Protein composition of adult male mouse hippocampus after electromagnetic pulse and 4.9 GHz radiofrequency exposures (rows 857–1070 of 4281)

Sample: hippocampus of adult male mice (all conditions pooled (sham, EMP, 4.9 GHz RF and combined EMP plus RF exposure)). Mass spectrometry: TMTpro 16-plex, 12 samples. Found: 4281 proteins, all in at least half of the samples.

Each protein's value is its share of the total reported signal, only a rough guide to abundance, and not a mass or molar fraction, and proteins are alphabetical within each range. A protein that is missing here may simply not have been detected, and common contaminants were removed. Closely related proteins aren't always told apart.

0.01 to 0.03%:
Abl interactor 2 (Abi2); 3-ketoacyl-CoA thiolase, mitochondrial (Acaa2); Complex I assembly factor ACAD9, mitochondrial (Acad9); Acyl-coenzyme A thioesterase 9, mitochondrial (Acot9); Long-chain-fatty-acid--CoA ligase 1 (Acsl1); Acetyl-coenzyme A synthetase, cytoplasmic (Acss2); Actin-related protein 10 (Actr10); Disintegrin and metalloproteinase domain-containing protein 22 (Adam22); ADP-ribosylhydrolase ARH1 (Adprh); Afadin (Afdn); Mitochondrial inner membrane m-AAA protease component AFG3L2 (Afg3l2); AP-1 complex subunit mu-1 (Ap1m1); AP-2 complex subunit sigma (Ap2s1); AP-3 complex subunit mu-2 (Ap3m2).
MICOS complex subunit Mic26 (Apoo); Amyloid-beta precursor protein (App); ADP-ribosylation factor 6 (Arf6); Brefeldin A-inhibited guanine nucleotide-exchange protein 2 (Arfgef2); Rho GTPase-activating protein 1 (Arhgap1); Rho GTPase-activating protein 44 (Arhgap44); Arf-GAP with SH3 domain, ANK repeat and PH domain-containing protein 1 (Asap1); ATP synthase F(1) complex subunit epsilon, mitochondrial (Atp5f1e); B-cell receptor-associated protein 31 (Bcap31); Breast carcinoma-amplified sequence 1 homolog (Bcas1); Branched-chain-amino-acid aminotransferase, cytosolic (Bcat1); Bleomycin hydrolase (Blmh); Serine hydrolase BPHL (Bphl); 3'(2'),5'-bisphosphate nucleotidase 1 (Bpnt1).
Serine/threonine-protein kinase BRSK1 (Brsk1); Complement component 1 Q subcomponent-binding protein, mitochondrial (C1qbp); Carbonic anhydrase 2 (Ca2); Voltage-dependent R-type calcium channel subunit alpha-1E (Cacna1e); Calcium/calmodulin-dependent protein kinase type II subunit delta (Camk2d); Calcium/calmodulin-dependent protein kinase type II subunit gamma (Camk2g); Calcium/calmodulin-dependent protein kinase type IV (Camk4); Cell cycle and apoptosis regulator protein 2 (Ccar2); CD81 antigen (Cd81); CD82 antigen (Cd82); CDP-diacylglycerol--inositol 3-phosphatidyltransferase (Cdipt); Cell cycle exit and neuronal differentiation protein 1 (Cend1); Centromere protein V (Cenpv); CLIP-associating protein 1 (Clasp1).
Clathrin interactor 1 (Clint1); Clusterin (Clu); N-acylneuraminate cytidylyltransferase (Cmas); Cytosolic non-specific dipeptidase (Cndp2); Coatomer subunit beta (Copb1); Coronin-1B (Coro1b); Coactosin-like protein (Cotl1); Complexin-1 (Cplx1); Exportin-2 (Cse1l); C-terminal-binding protein 1 (Ctbp1); Catenin delta-2 (Ctnnd2); Cortactin-binding protein 2 (Cttnbp2); Cullin-4B (Cul4b); NADH-cytochrome b5 reductase 3 (Cyb5r3).
CYFIP-related Rac1 interactor A (Cyria); Drebrin-like protein (Dbnl); Dynactin subunit 2 (Dctn2); ATP-dependent RNA helicase DDX19A (Ddx19a); Spliceosome RNA helicase Ddx39b (Ddx39b); Disks large-associated protein 3 (Dlgap3); DnaJ homolog subfamily A member 1 (Dnaja1); DnaJ homolog subfamily C member 7 (Dnajc7); Dynamin-3 (Dnm3); Dedicator of cytokinesis protein 4 (Dock4); Cytoplasmic dynein 1 light intermediate chain 2 (Dync1li2); Elongation factor 1-delta (Eef1d); Eukaryotic translation initiation factor 3 subunit C (Eif3c); Eukaryotic translation initiation factor 3 subunit H (Eif3h).
Eukaryotic translation initiation factor 3 subunit L (Eif3l); Eukaryotic translation initiation factor 4B (Eif4b); ELAV-like protein 4 (Elavl4); Ephrin type-A receptor 4 (Epha4); Epsin-1 (Epn1); Epidermal growth factor receptor substrate 15-like 1 (Eps15l1); Ermin (Ermn); Endoplasmic reticulum resident protein 29 (Erp29); Eukaryotic peptide chain release factor subunit 1 (Etf1); Exocyst complex component 4 (Exoc4); Exocyst complex component 7 (Exoc7); FERM, ARHGEF and pleckstrin domain-containing protein 1 (Farp1); Phenylalanine--tRNA ligase alpha subunit (Farsa); Phenylalanine--tRNA ligase beta subunit (Farsb).
Four and a half LIM domains protein 1 (Fhl1); Flotillin-1 (Flot1); FXYD domain-containing ion transport regulator 6 (Fxyd6); Ras GTPase-activating protein-binding protein 2 (G3bp2); Lysosomal alpha-glucosidase (Gaa); Glutamate decarboxylase 2 (Gad2); Stalled ribosome sensor GCN1 (Gcn1); Guanine nucleotide-binding protein subunit alpha-13 (Gna13); Guanine nucleotide-binding protein subunit beta-5 (Gnb5); Glucosamine-6-phosphate deaminase 1 (Gnpda1); Gephyrin (Gphn); Growth factor receptor-bound protein 2 (Grb2); Metabotropic glutamate receptor 3 (Grm3); Heterogeneous nuclear ribonucleoprotein M (Hnrnpm).
Heat shock 70 kDa protein 1B (Hspa1b); Interleukin enhancer-binding factor 3 (Ilf3); Inositol polyphosphate 1-phosphatase (Inpp1); Importin-5 (Ipo5); Inosine triphosphate pyrophosphatase (Itpa); Kalirin (Kalrn); Kinesin light chain 2 (Klc2); Leucine--tRNA ligase, cytoplasmic (Lars1); LIM and SH3 domain protein 1 (Lasp1); Protein lin-7 homolog A (Lin7a); Leucine-rich repeat-containing protein 57 (Lrrc57); Leukotriene A-4 hydrolase (Lta4h); MAP kinase-activating death domain protein (Madd); Myelin-associated glycoprotein (Mag).
Amine oxidase [flavin-containing] B (Maob); Microtubule-associated protein RP/EB family member 2 (Mapre2); Serine/threonine-protein kinase MARK2 (Mark2); Methionine--tRNA ligase, cytoplasmic (Mars1); S-adenosylmethionine synthase isoform type-2 (Mat2a); Mitochondrial pyruvate carrier 1 (Mpc1); Ras-related protein M-Ras (Mras); Protein LYRIC (Mtdh); Serine/threonine-protein kinase mTOR (Mtor); Myosin-11 (Myh11); Myosin-14 (Myh14); Myosin light polypeptide 6 (Myl6); Unconventional myosin-Id (Myo1d); Neurocalcin-delta (Ncald).
Neutral cholesterol ester hydrolase 1 (Nceh1); NCK-interacting protein with SH3 domain (Nckipsd); Protein NDRG4 (Ndrg4); NADH dehydrogenase [ubiquinone] 1 alpha subcomplex subunit 6 (Ndufa6); NADH dehydrogenase [ubiquinone] 1 alpha subcomplex subunit 8 (Ndufa8); NADH dehydrogenase [ubiquinone] 1 alpha subcomplex subunit 9, mitochondrial (Ndufa9); NADH dehydrogenase [ubiquinone] 1 beta subcomplex subunit 8, mitochondrial (Ndufb8); Cysteine desulfurase (Nfs1); Neuronal pentraxin receptor (Nptxr); Neurexin-3 (Nrxn3); NSFL1 cofactor p47 (Nsfl1c); BDNF/NT-3 growth factors receptor (Ntrk2); Numb-like protein (Numbl); Ornithine aminotransferase, mitochondrial (Oat).
Protein O-GlcNAcase (Oga); Noelin (Olfm1); Oxysterol-binding protein 1 (Osbp); Bifunctional phosphoribosylaminoimidazole carboxylase/phosphoribosylaminoimidazole succinocarboxamide synthetase (Paics); Serine/threonine-protein kinase PAK 2 (Pak2); Ethanolamine-phosphate cytidylyltransferase (Pcyt2); 3-phosphoinositide-dependent protein kinase 1 (Pdpk1); Xaa-Pro dipeptidase (Pepd); Profilin-1 (Pfn1); Phosphatidylinositol 5-phosphate 4-kinase type-2 gamma (Pip4k2c); Inactive phospholipase C-like protein 1 (Plcl1); Plexin-A1 (Plxna1); NADPH--cytochrome P450 reductase (Por); Protein phosphatase 1H (Ppm1h).
Protein phosphatase methylesterase 1 (Ppme1); Protein phosphatase 1 regulatory subunit 12A (Ppp1r12a); cAMP-dependent protein kinase type I-alpha regulatory subunit (Prkar1a); Protein kinase C alpha type (Prkca); Pre-mRNA-processing-splicing factor 8 (Prpf8); Proteasome subunit beta type-4 (Psmb4); Ras-related protein Rab-10 (Rab10); Ras-related protein Rab-3B (Rab3b); Rab3 GTPase-activating protein catalytic subunit (Rab3gap1); Rab3 GTPase-activating protein non-catalytic subunit (Rab3gap2); Ras-related protein Rab-8B (Rab8b); Ran-specific GTPase-activating protein (Ranbp1); Ras-related protein Rap-1A (Rap1a); Rap1 GTPase-activating protein 1 (Rap1gap).
Arginine--tRNA ligase, cytoplasmic (Rars1); RasGAP-activating-like protein 1 (Rasal1); RAB11-binding protein RELCH (Relch); GTP-binding protein Rheb (Rheb); mRNA cap guanine-N(7) methyltransferase (Rnmt); Large ribosomal subunit protein eL13 (Rpl13); Small ribosomal subunit protein uS2 (Rpsa); Sorting and assembly machinery component 50 homolog (Samm50); Serine--tRNA ligase, cytoplasmic (Sars1); Protein SCAI (Scai); Secretory carrier-associated membrane protein 1 (Scamp1); Secretory carrier-associated membrane protein 5 (Scamp5); Sterol carrier protein 2 (Scp2); Serpin B6 (Serpinb6).
Endophilin-A3 (Sh3gl3); Protein shisa-6 (Shisa6); Sickle tail protein (Skt); Solute carrier family 12 member 2 (Slc12a2); Sodium- and chloride-dependent GABA transporter 1 (Slc6a1); Synaptosomal-associated protein 47 (Snap47); U1 small nuclear ribonucleoprotein A (Snrpa); Sorting nexin-2 (Snx2); Signal recognition particle subunit SRP54 (Srp54); Syntaxin-binding protein 5-like (Stxbp5l); Synapse-associated protein 1 (Syap1); Synaptotagmin-12 (Syt12); Thy-1 membrane glycoprotein (Thy1); Tenascin (Tnc).
TOM1-like protein 2 (Tom1l2); Mitochondrial import receptor subunit TOM40 homolog (Tomm40); Heat shock protein 75 kDa, mitochondrial (Trap1); Transcription intermediary factor 1-beta (Trim28); Translin (Tsn); Thiosulfate sulfurtransferase (Tst); SUMO-activating enzyme subunit 2 (Uba2); Ubiquitin-associated protein 2-like (Ubap2l); Ubiquitin-conjugating enzyme E2 L3 (Ube2l3); NEDD8-conjugating enzyme Ubc12 (Ube2m); Ubiquitin-protein ligase E3A (Ube3a); Ubiquitin carboxyl-terminal hydrolase 15 (Usp15); Synaptic vesicle membrane protein VAT-1 homolog (Vat1); Synaptic vesicle membrane protein VAT-1 homolog-like (Vat1l).
Vacuolar protein sorting-associated protein VTA1 homolog (Vta1); von Willebrand factor A domain-containing protein 5A (Vwa5a); WD repeat-containing protein 44 (Wdr44); Synaptobrevin homolog YKT6 (Ykt6).